# Protein-serine/threonine kinase (PDK1), Cavia porcellus

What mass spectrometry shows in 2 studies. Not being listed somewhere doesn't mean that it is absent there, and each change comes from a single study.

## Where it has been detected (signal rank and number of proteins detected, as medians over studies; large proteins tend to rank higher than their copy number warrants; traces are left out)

retina	#540 of 6600 (1 study)
sclera	#2300 of 6100 (1 study)
choroid	#3000 of 6700 (1 study)

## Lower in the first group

left ventricle free wall of guinea pig hearts; aortic constriction plus isoproterenol heart failure vs sham control: 1.4x (n=4)